**Fecal metabolites in colorectal cancer compared with healthy adults**

Stool from people newly diagnosed with colorectal adenocarcinoma, sampled before surgery or radiotherapy, was compared with stool from people whose colonoscopy showed no colorectal disease. Metabolites were measured by targeted LC-MS/MS in negative ion mode. Fecal metabolites reflect host tissue, diet and gut microbes together.

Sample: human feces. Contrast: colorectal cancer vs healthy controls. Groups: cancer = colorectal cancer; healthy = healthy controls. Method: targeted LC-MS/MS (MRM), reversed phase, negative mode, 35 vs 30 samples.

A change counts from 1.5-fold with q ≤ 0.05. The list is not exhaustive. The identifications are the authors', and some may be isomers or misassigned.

Of 520 compounds tested, 29 were higher and 29 lower in “cancer” than in “healthy”.

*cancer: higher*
metabolite	fold_change
Protoporphyrin IX	14x
9-HETE or 5-HETE	5x
14-HDHA	4.7x
11-HEDE or 15-HEDE	4.1x
15-OxoETE or 12-OxoETE	4x
15-HETE	3.8x
PE O-24:2_18:1	3.6x
11,12-EET	3.6x
2-Phenylpropionic acid or Hydrocinnamic acid or 3-Methylphenylacetic acid	3.3x
12-HETE	2.9x
Hydroxypiperazic acid	2.8x
5-HETrE or 8-HETrE or 15-HETrE	2.5x
3-Aminoisobutyric acid	2.4x
2-Aminoisobutyric acid	2.3x
N-Arachidonoyl alanine	2.3x
Pyridoxal 5'-phosphate	2.2x
N-Arachidonoyl glycine	2.1x
N-Acetylvaline	2.1x
2-Hydroxybutyric acid	2x
5,6-Dimethylbenzimidazole	2x
Arachidonic acid	1.9x
4-Hydroxyhippuric acid	1.7x
6,7-Diketolithocholic acid	1.7x
Aspartyl-Glycine	1.7x
Valyl-Prolyl-Leucine	1.6x
Indoleacetaldehyde	1.6x
o-Tyrosine	1.6x
Isoleucine	1.5x
Vanillin	1.5x

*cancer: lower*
name	fold_change
2-(4-Hydroxyphenyl)propionic acid	8.7x
9,10-DiHOME	5.9x
PG 18:0_16:0	5.1x
12,13-DiHOME	4x
3-(3-Hydroxyphenyl)propanoic acid	3.6x
Caffeic acid	3.5x
Homogentisic acid	3.4x
PA 16:1_18:2	3.4x
3-Oxodeoxycholic acid	3.3x
LNAPE 16:0/N-16:0	3x
N-Lactoyl-phenylalanine	2.9x
3-Hydroxypropionic acid	2.8x
Tricarballylic acid	2.8x
9,10-Dihydroxystearic acid	2.8x
Purine	2.8x
2,3-Dihydroxybenzoic acid or 2,5-Dihydroxybenzoic acid or 3,5-Dihydroxybenzoic acid	2.6x
Trp-Glu	2.6x
2,6-Dihydroxybenzoic acid	2.5x
Ursodeoxycholic acid	2.5x
LPG 18:2	2.3x
4-Hydroxyisophthalic acid	2.3x
Glucose 1,6-bisphosphate	2.1x
1-Methylxanthine	2x
Lipoxin A4	2x
LPG 18:3	1.9x
Gulose or Allose or Talose	1.9x
Resolvin E1	1.7x
Hexadecanedioic acid	1.7x
Pyrimidine-2-carboxylic acid	1.5x

Protoporphyrin IX, the porphyrin ring of heme, shows the largest rise, which likely reflects blood shed from tumours into the stool. Arachidonic acid and its oxidation products (5- or 9-HETE, 12-HETE, 15-HETE, 11,12-EET) are higher, while 9,10- and 12,13-DiHOME and lipoxin A4 are lower. Diet and most medication were not controlled.